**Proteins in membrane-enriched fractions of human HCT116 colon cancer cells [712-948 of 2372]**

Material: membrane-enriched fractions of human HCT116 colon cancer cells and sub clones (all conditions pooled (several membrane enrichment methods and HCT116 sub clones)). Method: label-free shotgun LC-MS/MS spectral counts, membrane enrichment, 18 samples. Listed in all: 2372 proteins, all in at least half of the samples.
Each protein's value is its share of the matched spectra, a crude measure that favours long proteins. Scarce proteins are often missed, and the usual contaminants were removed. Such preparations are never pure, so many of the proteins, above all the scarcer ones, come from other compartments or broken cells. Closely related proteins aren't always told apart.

• PSMA6 (Proteasome subunit alpha type-6) — 340 ppm, usual location: cytoplasm and nucleus
• ERLIN2 (Erlin-2) — 340 ppm, usual location: endoplasmic reticulum
• TPBG (Trophoblast glycoprotein) — 340 ppm, usual location: cell membrane
• SF3A1 (Splicing factor 3A subunit 1) — 340 ppm, usual location: nucleus
• LAMTOR1 (Ragulator complex protein LAMTOR1) — 340 ppm, usual location: lysosome and late endosome membrane
• GOT1 (Aspartate aminotransferase, cytoplasmic) — 340 ppm, usual location: cytoplasm
• SMCHD1 (Structural maintenance of chromosomes flexible hinge domain-containing protein 1) — 340 ppm, usual location: chromosome
• HNRNPA0 (Heterogeneous nuclear ribonucleoprotein A0) — 340 ppm, usual location: nucleus
• TOMM20 (Mitochondrial import receptor subunit TOM20 homolog) — 340 ppm, usual location: mitochondrion
• SRSF9 (Serine/arginine-rich splicing factor 9) — 340 ppm, usual location: nucleus
• TXNDC5 (Thioredoxin domain-containing protein 5) — 340 ppm, usual location: endoplasmic reticulum
• EIF3CL (Eukaryotic translation initiation factor 3 subunit C-like protein) — 340 ppm, usual location: cytoplasm
• RBM25 (RNA-binding protein 25) — 330 ppm, usual location: nucleus and cytoplasm
• AP1G1 (AP-1 complex subunit gamma-1) — 330 ppm, usual location: Golgi and cytoplasmic vesicle
• EIF6 (Eukaryotic translation initiation factor 6) — 330 ppm, usual location: cytoplasm and nucleus
• SSB (Lupus La protein) — 330 ppm, usual location: nucleus
• CALHM2 (Calcium homeostasis modulator protein 2) — 330 ppm, usual location: cell membrane
• HMOX2 (Heme oxygenase 2) — 330 ppm, usual location: microsome membrane and endoplasmic reticulum
• REEP6 (Receptor expression-enhancing protein 6) — 330 ppm, usual location: endoplasmic reticulum and cytoplasmic vesicle
• CD276 (CD276 antigen) — 330 ppm, usual location: membrane
• OLA1 (Obg-like ATPase 1) — 330 ppm, usual location: cytoplasm and nucleus
• NDUFA8 (NADH dehydrogenase [ubiquinone] 1 alpha subcomplex subunit 8) — 330 ppm, usual location: mitochondrion
• WDR36 (WD repeat-containing protein 36) — 330 ppm, usual location: nucleus and nucleolus
• CDC37 (Hsp90 co-chaperone Cdc37) — 330 ppm, usual location: cytoplasm
• LEMD2 (LEM domain-containing protein 2) — 330 ppm, usual location: nucleus and cytoplasm
• PSMD13 (26S proteasome non-ATPase regulatory subunit 13) — 330 ppm
• MCU (Calcium uniporter protein, mitochondrial) — 330 ppm, usual location: mitochondrion
• NOC2L (Nucleolar complex protein 2 homolog) — 330 ppm, usual location: nucleus and nucleoplasm
• RNH1 (Ribonuclease inhibitor) — 330 ppm, usual location: cytoplasm and nucleus
• ARF1 (ADP-ribosylation factor 1) — 330 ppm, usual location: Golgi and synapse
• GOLM1 (Golgi membrane protein 1) — 330 ppm, usual location: Golgi
• ATP2C1 (Calcium-transporting ATPase type 2C member 1) — 330 ppm, usual location: Golgi
• ALCAM (CD166 antigen) — 330 ppm, usual location: cell membrane and cell projection
• SEPTIN2 (Septin-2) — 330 ppm, usual location: cytoplasm and cytoskeleton
• VCL (Vinculin) — 320 ppm, usual location: cell membrane and cell junction
• TOMM40 (Mitochondrial import receptor subunit TOM40 homolog) — 320 ppm, usual location: mitochondrion
• EIF4A1 (Eukaryotic initiation factor 4A-I) — 320 ppm, usual location: cytoplasm and perinuclear region
• SCRIB (Protein scribble homolog) — 320 ppm, usual location: cell membrane and cell junction
• GNG12 (Guanine nucleotide-binding protein G(I)/G(S)/G(O) subunit gamma-12) — 320 ppm, usual location: cell membrane
• SCARB1 (Scavenger receptor class B member 1) — 320 ppm, usual location: cell membrane and membrane
• UTP18 (U3 small nucleolar RNA-associated protein 18 homolog) — 320 ppm, usual location: nucleus and nucleolus
• EIF4G2 (Eukaryotic translation initiation factor 4 gamma 2) — 320 ppm
• SAFB (Scaffold attachment factor B1) — 320 ppm, usual location: nucleus
• PCK2 (Phosphoenolpyruvate carboxykinase [GTP], mitochondrial) — 320 ppm, usual location: mitochondrion
• DDX24 (ATP-dependent RNA helicase DDX24) — 320 ppm, usual location: cytoplasm and nucleus
• SRSF6 (Serine/arginine-rich splicing factor 6) — 320 ppm, usual location: nucleus
• RANBP1 (Ran-specific GTPase-activating protein) — 320 ppm
• FUBP3 (Far upstream element-binding protein 3) — 320 ppm, usual location: nucleus
• NQO1 (NAD(P)H dehydrogenase [quinone] 1) — 320 ppm, usual location: cytoplasm and cytosol
• DDX1 (ATP-dependent RNA helicase DDX1) — 320 ppm, usual location: nucleus and cytoplasm
• NSUN5 (28S rRNA (cytosine-C(5))-methyltransferase) — 320 ppm, usual location: nucleus and nucleolus
• SMARCA4 (SWI/SNF-related matrix-associated actin-dependent regulator of chromatin subfamily A member 4) — 310 ppm, usual location: nucleus
• FBXO2 (F-box only protein 2) — 310 ppm, usual location: cytoplasm and microsome membrane
• DNAJA2 (DnaJ homolog subfamily A member 2) — 310 ppm, usual location: membrane
• STX12 (Syntaxin-12) — 310 ppm, usual location: endosome membrane and Golgi
• EMC1 (ER membrane protein complex subunit 1) — 310 ppm, usual location: endoplasmic reticulum
• PEBP1 (Phosphatidylethanolamine-binding protein 1) — 310 ppm, usual location: cytoplasm
• ATP6V0A1 (V-type proton ATPase 116 kDa subunit a 1) — 310 ppm, usual location: cytoplasmic vesicle and clathrin-coated vesicle membrane
• OGDH (2-oxoglutarate dehydrogenase complex component E1) — 310 ppm, usual location: mitochondrion and nucleus
• NDUFB10 (NADH dehydrogenase [ubiquinone] 1 beta subcomplex subunit 10) — 310 ppm, usual location: mitochondrion
• CD109 (CD109 antigen) — 310 ppm, usual location: cell membrane
• RDH14 (Retinol dehydrogenase 14) — 310 ppm
• LSR (Lipolysis-stimulated lipoprotein receptor) — 310 ppm, usual location: cell membrane and cell junction
• NUP155 (Nuclear pore complex protein Nup155) — 310 ppm, usual location: nucleus and nuclear pore complex
• ATAD1 (Outer mitochondrial transmembrane helix translocase) — 310 ppm, usual location: mitochondrion and peroxisome
• DECR1 (2,4-dienoyl-CoA reductase [(3E)-enoyl-CoA-producing], mitochondrial) — 310 ppm, usual location: mitochondrion
• ISYNA1 (Inositol-3-phosphate synthase 1) — 310 ppm, usual location: cytoplasm
• TM9SF2 (Transmembrane 9 superfamily member 2) — 310 ppm, usual location: endosome membrane and Golgi
• AP2B1 (AP-2 complex subunit beta) — 310 ppm, usual location: cell membrane and membrane
• IARS2 (Isoleucine--tRNA ligase, mitochondrial) — 310 ppm, usual location: mitochondrion
• KITLG (Kit ligand) — 310 ppm, usual location: cell membrane and cytoplasm
• NOC3L (Nucleolar complex protein 3 homolog) — 310 ppm, usual location: nucleus and nucleolus
• GTF2I (General transcription factor II-I) — 300 ppm, usual location: cytoplasm and nucleus
• PSMC3 (26S proteasome regulatory subunit 6A) — 300 ppm, usual location: cytoplasm and nucleus
• BAG2 (BAG family molecular chaperone regulator 2) — 300 ppm
• NDUFA4 (Cytochrome c oxidase subunit NDUFA4) — 300 ppm, usual location: mitochondrion
• PGAM5 (Serine/threonine-protein phosphatase PGAM5, mitochondrial) — 300 ppm, usual location: mitochondrion
• CISD1 (CDGSH iron-sulfur domain-containing protein 1) — 300 ppm, usual location: mitochondrion
• ANXA11 (Annexin A11) — 300 ppm, usual location: cytoplasm and melanosome
• IDH3A (Isocitrate dehydrogenase [NAD] subunit alpha, mitochondrial) — 300 ppm, usual location: mitochondrion
• ACTR3 (Actin-related protein 3) — 300 ppm, usual location: cytoplasm and cytoskeleton
• PUF60 (Poly(U)-binding-splicing factor PUF60) — 300 ppm, usual location: nucleus
• UTP14A (U3 small nucleolar RNA-associated protein 14 homolog A) — 300 ppm, usual location: nucleus and nucleolus
• ATL3 (Atlastin-3) — 300 ppm, usual location: endoplasmic reticulum
• NUP93 (Nuclear pore complex protein Nup93) — 300 ppm, usual location: nucleus and nuclear pore complex
• PDHA1 (Pyruvate dehydrogenase E1 component subunit alpha, somatic form, mitochondrial) — 300 ppm, usual location: mitochondrion
• PSME1 (Proteasome activator complex subunit 1) — 300 ppm
• LMAN2 (Vesicular integral-membrane protein VIP36) — 300 ppm, usual location: endoplasmic reticulum and Golgi
• MAGT1 (Dolichyl-diphosphooligosaccharide--protein glycosyltransferase subunit MAGT1) — 300 ppm, usual location: cell membrane and endoplasmic reticulum
• FDFT1 (Squalene synthase) — 290 ppm, usual location: endoplasmic reticulum
• YWHAH (14-3-3 protein eta) — 290 ppm
• SNU13 (NHP2-like protein 1) — 290 ppm, usual location: nucleus and nucleolus
• ELMOD2 (ELMO domain-containing protein 2) — 290 ppm
• LRBA (Lipopolysaccharide-responsive and beige-like anchor protein) — 290 ppm, usual location: cell membrane and endoplasmic reticulum
• FKBP4 (Peptidyl-prolyl cis-trans isomerase FKBP4) — 290 ppm, usual location: cytoplasm and cytosol
• CRABP2 (Cellular retinoic acid-binding protein 2) — 290 ppm, usual location: cytoplasm and endoplasmic reticulum
• PGRMC2 (Membrane-associated progesterone receptor component 2) — 290 ppm, usual location: membrane and nucleus
• COX6C (Cytochrome c oxidase subunit 6C) — 290 ppm, usual location: mitochondrion
• HSPH1 (Heat shock protein 105 kDa) — 290 ppm, usual location: cytoplasm
• FAM49B (Protein FAM49B) — 290 ppm
• SCAMP1 (Secretory carrier-associated membrane protein 1) — 290 ppm, usual location: Golgi and recycling endosome membrane
• SCD (Acyl-CoA desaturase) — 290 ppm
• MTX1 (Metaxin-1) — 290 ppm, usual location: membrane and mitochondrion
• NDUFA10 (NADH dehydrogenase [ubiquinone] 1 alpha subcomplex subunit 10, mitochondrial) — 290 ppm, usual location: mitochondrion
• RCN1 (Reticulocalbin-1) — 280 ppm, usual location: endoplasmic reticulum
• PTCD3 (Small ribosomal subunit protein mS39) — 280 ppm, usual location: mitochondrion
• ALDH1B1 (Aldehyde dehydrogenase X, mitochondrial) — 280 ppm, usual location: mitochondrion
• SMC3 (Structural maintenance of chromosomes protein 3) — 280 ppm, usual location: nucleus and chromosome
• SPINT1 (Kunitz-type protease inhibitor 1) — 280 ppm, usual location: secreted and cytoplasm
• DRG1 (Developmentally-regulated GTP-binding protein 1) — 280 ppm, usual location: nucleus and cytoplasm
• RAD23B (UV excision repair protein RAD23 homolog B) — 280 ppm, usual location: nucleus and cytoplasm
• S100A6 (Protein S100-A6) — 280 ppm, usual location: nucleus and cytoplasm
• MACROH2A2 (Core histone macro-H2A.2) — 280 ppm, usual location: nucleus and chromosome
• SNAP23 (Synaptosomal-associated protein 23) — 280 ppm, usual location: cell membrane and synapse
• AIMP1 (Aminoacyl tRNA synthase complex-interacting multifunctional protein 1) — 280 ppm, usual location: nucleus and cytoplasm
• PREB (Prolactin regulatory element-binding protein) — 280 ppm
• ECE1 (Endothelin-converting enzyme 1) — 280 ppm, usual location: cell membrane
• PLD3 (5'-3' exonuclease PLD3) — 280 ppm, usual location: endoplasmic reticulum and lysosome
• SRRT (Serrate RNA effector molecule homolog) — 280 ppm, usual location: nucleus and nucleoplasm
• TMED4 (Transmembrane emp24 domain-containing protein 4) — 280 ppm, usual location: endoplasmic reticulum
• IPO4 (Importin-4) — 280 ppm, usual location: cytoplasm and nucleus
• FAM162A (Protein FAM162A) — 280 ppm, usual location: mitochondrion
• GOT2 (Aspartate aminotransferase, mitochondrial) — 280 ppm, usual location: mitochondrion and cell membrane
• MOV10 (Helicase MOV-10) — 280 ppm, usual location: cytoplasm and p-body
• SLC12A2 (Solute carrier family 12 member 2) — 270 ppm, usual location: basolateral cell membrane
• MRPL11 (Large ribosomal subunit protein uL11m) — 270 ppm, usual location: mitochondrion
• CAPN1 (Calpain-1 catalytic subunit) — 270 ppm, usual location: cytoplasm and cell membrane
• DDX47 (Probable ATP-dependent RNA helicase DDX47) — 270 ppm, usual location: nucleus and nucleolus
• KRT7 (Keratin, type II cytoskeletal 7) — 270 ppm, usual location: cytoplasm
• TMEM33 (Transmembrane protein 33) — 270 ppm, usual location: endoplasmic reticulum and melanosome
• PABPC4 (Polyadenylate-binding protein 4) — 270 ppm, usual location: cytoplasm
• SLC16A3 (Monocarboxylate transporter 4) — 270 ppm, usual location: cell membrane and basolateral cell membrane
• WDR1 (WD repeat-containing protein 1) — 270 ppm, usual location: cytoplasm and cytoskeleton
• ATP5F1D (ATP synthase F(1) complex subunit delta, mitochondrial) — 270 ppm, usual location: mitochondrion
• CDH3 (Cadherin-3) — 270 ppm, usual location: cell membrane
• MT-ATP8 (ATP synthase F(0) complex subunit 8) — 270 ppm, usual location: mitochondrion
• PSMB5 (Proteasome subunit beta type-5) — 270 ppm, usual location: cytoplasm and nucleus
• RRP1 (Ribosomal RNA processing protein 1 homolog A) — 270 ppm, usual location: nucleus and nucleolus
• TCOF1 (Treacle protein) — 270 ppm, usual location: nucleus and nucleolus
• AP1B1 (AP-1 complex subunit beta-1) — 270 ppm, usual location: Golgi and cytoplasmic vesicle
• MDN1 (Midasin) — 270 ppm, usual location: nucleus and nucleolus
• HUWE1 (E3 ubiquitin-protein ligase HUWE1) — 270 ppm, usual location: cytoplasm and nucleus
• FARSA (Phenylalanine--tRNA ligase alpha subunit) — 270 ppm, usual location: cytoplasm
• SART1 (U4/U6.U5 tri-snRNP-associated protein 1) — 270 ppm, usual location: nucleus
• SLC39A7 (Zinc transporter SLC39A7) — 270 ppm, usual location: endoplasmic reticulum and Golgi
• SLC35B2 (Adenosine 3'-phospho 5'-phosphosulfate transporter 1) — 270 ppm, usual location: Golgi
• TRIP12 (E3 ubiquitin-protein ligase TRIP12) — 270 ppm, usual location: nucleus and nucleoplasm
• KPNA2 (Importin subunit alpha-1) — 270 ppm, usual location: cytoplasm and nucleus
• VAT1 (Synaptic vesicle membrane protein VAT-1 homolog) — 270 ppm, usual location: cytoplasm and mitochondrion
• TARDBP (TAR DNA-binding protein 43) — 260 ppm, usual location: nucleus and cytoplasm
• SLC39A14 (Metal cation symporter ZIP14) — 260 ppm, usual location: cell membrane and apical cell membrane
• PI4K2A (Phosphatidylinositol 4-kinase type 2-alpha) — 260 ppm, usual location: Golgi and membrane raft
• PDP1 ([Pyruvate dehydrogenase [acetyl-transferring]]-phosphatase 1, mitochondrial) — 260 ppm, usual location: mitochondrion
• BCL2L13 (Bcl-2-like protein 13) — 260 ppm, usual location: mitochondrion and nucleus
• GLIPR2 (Golgi-associated plant pathogenesis-related protein 1) — 260 ppm, usual location: Golgi
• MRPL44 (Large ribosomal subunit protein mL44) — 260 ppm, usual location: mitochondrion
• EIF3E (Eukaryotic translation initiation factor 3 subunit E) — 260 ppm, usual location: cytoplasm and nucleus
• EIF5A (Eukaryotic translation initiation factor 5A-1) — 260 ppm, usual location: cytoplasm and nucleus
• AP2A1 (AP-2 complex subunit alpha-1) — 260 ppm, usual location: cell membrane and membrane
• COX20 (Cytochrome c oxidase assembly protein COX20, mitochondrial) — 260 ppm, usual location: mitochondrion
• SET (Protein SET) — 260 ppm, usual location: cytoplasm and cytosol
• RALY (RNA-binding protein Raly) — 260 ppm, usual location: nucleus
• USP10 (Ubiquitin carboxyl-terminal hydrolase 10) — 260 ppm, usual location: cytoplasm and nucleus
• SLC38A10 (Solute carrier family 38 member 10) — 260 ppm, usual location: membrane
• MTHFD2 (Bifunctional methylenetetrahydrofolate dehydrogenase/cyclohydrolase, mitochondrial) — 260 ppm, usual location: mitochondrion
• DNAJB11 (DnaJ homolog subfamily B member 11) — 260 ppm, usual location: endoplasmic reticulum
• SNRPD3 (Small nuclear ribonucleoprotein Sm D3) — 260 ppm, usual location: cytoplasm and cytosol
• TCF25 (Ribosome quality control complex subunit TCF25) — 260 ppm, usual location: nucleus and cytoplasm
• CORO1C (Coronin-1C) — 260 ppm, usual location: cell membrane and cell projection
• PNN (Pinin) — 260 ppm, usual location: nucleus and cell junction
• RBM28 (RNA-binding protein 28) — 260 ppm, usual location: nucleus and nucleolus
• GNAQ (Guanine nucleotide-binding protein G(q) subunit alpha) — 260 ppm, usual location: cell membrane and Golgi
• DDX23 (Probable ATP-dependent RNA helicase DDX23) — 260 ppm, usual location: nucleus and chromosome
• FUBP1 (Far upstream element-binding protein 1) — 260 ppm, usual location: nucleus
• CMC1_HUMAN — 250 ppm
• YWHAB (14-3-3 protein beta/alpha) — 250 ppm, usual location: cytoplasm and melanosome
• ALDOC (Fructose-bisphosphate aldolase C) — 250 ppm
• NSDHL (Sterol-4-alpha-carboxylate 3-dehydrogenase, decarboxylating) — 250 ppm, usual location: endoplasmic reticulum and lipid droplet
• SPTLC2 (Serine palmitoyltransferase 2) — 250 ppm, usual location: endoplasmic reticulum
• PSMC4 (26S proteasome regulatory subunit 6B) — 250 ppm, usual location: cytoplasm and nucleus
• PELP1 (Proline-, glutamic acid- and leucine-rich protein 1) — 250 ppm, usual location: nucleus and nucleolus
• AAAS (Aladin) — 250 ppm, usual location: nucleus and nuclear pore complex
• KIAA2013 (Uncharacterized protein KIAA2013) — 250 ppm, usual location: membrane
• TPR (Nucleoprotein TPR) — 250 ppm, usual location: nucleus and nuclear pore complex
• RPL36 (Large ribosomal subunit protein eL36) — 250 ppm, usual location: cytoplasm and cytosol
• DNAJC9 (DnaJ homolog subfamily C member 9) — 250 ppm, usual location: nucleus and cytoplasm
• GPX8 (Probable glutathione peroxidase 8) — 250 ppm, usual location: membrane
• ABCE1 (ATP-binding cassette sub-family E member 1) — 250 ppm, usual location: cytoplasm and mitochondrion
• AUP1 (Lipid droplet-regulating VLDL assembly factor AUP1) — 250 ppm, usual location: endoplasmic reticulum and lipid droplet
• BCLAF1 (Bcl-2-associated transcription factor 1) — 250 ppm, usual location: cytoplasm and nucleus
• RAB21 (Ras-related protein Rab-21) — 250 ppm, usual location: endoplasmic reticulum and Golgi
• ALDH2 (Aldehyde dehydrogenase, mitochondrial) — 250 ppm, usual location: mitochondrion
• GNA13 (Guanine nucleotide-binding protein subunit alpha-13) — 240 ppm, usual location: cell membrane and melanosome
• MCM7 (DNA replication licensing factor MCM7) — 240 ppm, usual location: nucleus and chromosome
• U2AF2 (Splicing factor U2AF 65 kDa subunit) — 240 ppm, usual location: nucleus
• GAR1 (H/ACA ribonucleoprotein complex subunit 1) — 240 ppm, usual location: nucleus and nucleolus
• ADAM9 (Disintegrin and metalloproteinase domain-containing protein 9) — 240 ppm, usual location: cell membrane and secreted
• RAB6A (Ras-related protein Rab-6A) — 240 ppm, usual location: Golgi and cytoplasmic vesicle
• PPA1 (Inorganic pyrophosphatase) — 240 ppm, usual location: cytoplasm
• RRAS (Ras-related protein R-Ras) — 240 ppm, usual location: cell membrane
• TMEM214 (Transmembrane protein 214) — 240 ppm, usual location: endoplasmic reticulum
• TCERG1 (Transcription elongation regulator 1) — 240 ppm, usual location: nucleus
• MRPL15 (Large ribosomal subunit protein uL15m) — 240 ppm, usual location: mitochondrion
• MSN (Moesin) — 240 ppm, usual location: cell membrane and cytoplasm
• YWHAG (14-3-3 protein gamma) — 240 ppm, usual location: cytoplasm and cytosol
• TM9SF3 (Transmembrane 9 superfamily member 3) — 240 ppm, usual location: membrane
• AP3D1 (AP-3 complex subunit delta-1) — 240 ppm, usual location: cytoplasm and Golgi
• SOAT1 (Sterol O-acyltransferase 1) — 240 ppm, usual location: endoplasmic reticulum
• SEC23IP (SEC23-interacting protein) — 240 ppm, usual location: cytoplasmic vesicle and copii-coated vesicle membrane
• PSMA5 (Proteasome subunit alpha type-5) — 240 ppm, usual location: cytoplasm and nucleus
• MRPS34 (Small ribosomal subunit protein mS34) — 240 ppm, usual location: mitochondrion
• PTPRF (Receptor-type tyrosine-protein phosphatase F) — 240 ppm, usual location: membrane
• DNAJA3 (DnaJ homolog subfamily A member 3, mitochondrial) — 240 ppm, usual location: mitochondrion and cytoplasm
• GSTO1 (Glutathione S-transferase omega-1) — 240 ppm, usual location: cytoplasm and cytosol
• CAPZA1 (F-actin-capping protein subunit alpha-1) — 240 ppm, usual location: cytoplasm and cytoskeleton
• ARPC4 (Actin-related protein 2/3 complex subunit 4) — 240 ppm, usual location: cytoplasm and cytoskeleton
• PTGES3 (Prostaglandin E synthase 3) — 240 ppm, usual location: cytoplasm
• PPIF (Peptidyl-prolyl cis-trans isomerase F, mitochondrial) — 240 ppm, usual location: mitochondrion
• HNRNPDL (Heterogeneous nuclear ribonucleoprotein D-like) — 240 ppm, usual location: nucleus and cytoplasm
• SPINT2 (Kunitz-type protease inhibitor 2) — 240 ppm, usual location: cell membrane and cytoplasm
• CAPRIN1 (Caprin-1) — 240 ppm, usual location: cytoplasm and cytoplasmic ribonucleoprotein granule
• RPL21 (Large ribosomal subunit protein eL21) — 240 ppm, usual location: cytoplasm and cytosol
• NOP14 (Nucleolar protein 14) — 240 ppm, usual location: nucleus and nucleolus
• EEF1B2 (Elongation factor 1-beta) — 240 ppm
• CUL4B (Cullin-4B) — 240 ppm, usual location: cytoplasm and nucleus
• EHD4 (EH domain-containing protein 4) — 230 ppm, usual location: early endosome membrane and recycling endosome membrane
• HNRNPUL2 (Heterogeneous nuclear ribonucleoprotein U-like protein 2) — 230 ppm, usual location: nucleus
• GSTK1 (Glutathione S-transferase kappa 1) — 230 ppm, usual location: peroxisome
• CYFIP1 (Cytoplasmic FMR1-interacting protein 1) — 230 ppm, usual location: cytoplasm and perinuclear region
• PSAT1 (Phosphoserine aminotransferase) — 230 ppm
• SYNJ2BP (Synaptojanin-2-binding protein) — 230 ppm, usual location: mitochondrion
• NIPSNAP1 (Protein NipSnap homolog 1) — 230 ppm, usual location: mitochondrion
• GNAS (Guanine nucleotide-binding protein G(s) subunit alpha isoforms XLas) — 230 ppm, usual location: cell membrane and apical cell membrane
• KDSR (3-ketodihydrosphingosine reductase) — 230 ppm, usual location: endoplasmic reticulum
• NDUFA7 (NADH dehydrogenase [ubiquinone] 1 alpha subcomplex subunit 7) — 230 ppm, usual location: mitochondrion
• MTAP (S-methyl-5'-thioadenosine phosphorylase) — 230 ppm, usual location: cytoplasm and nucleus
• HNRNPH3 (Heterogeneous nuclear ribonucleoprotein H3) — 230 ppm, usual location: nucleus